**Polar metabolites (HILIC positive mode) in human left ventricle: ischaemic cardiomyopathy without diabetes versus donor hearts**

Heart failure caused by coronary artery disease and prior ischaemia is called ischaemic cardiomyopathy. Left ventricular muscle from hearts explanted at transplantation in non-diabetic patients with this end-stage disease was compared with left ventricle from healthy donor hearts that were not used for transplantation. Samples were snap-frozen within about 40 minutes of aortic cross-clamp. A targeted panel of water-soluble metabolites was measured by HILIC LC-MS/MS in positive ion mode.

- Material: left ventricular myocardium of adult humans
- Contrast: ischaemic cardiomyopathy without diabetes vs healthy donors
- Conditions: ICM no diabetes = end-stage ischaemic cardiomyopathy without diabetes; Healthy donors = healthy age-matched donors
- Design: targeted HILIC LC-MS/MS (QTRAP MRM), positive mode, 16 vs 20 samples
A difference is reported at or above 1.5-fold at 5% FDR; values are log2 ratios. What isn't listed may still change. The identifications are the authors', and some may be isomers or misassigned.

Of 80 compounds tested, 2 were higher and none lower in “ICM no diabetes” than in “Healthy donors”.

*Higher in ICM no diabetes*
Kynurenic acid: +0.8; Triiodothyronine: +0.7.

Kynurenic acid, a product of tryptophan breakdown along the kynurenine pathway, is higher in the failing hearts, as are cystamine and triiodothyronine. Donor and explanted hearts differ in clinical course and medication before collection, which may contribute.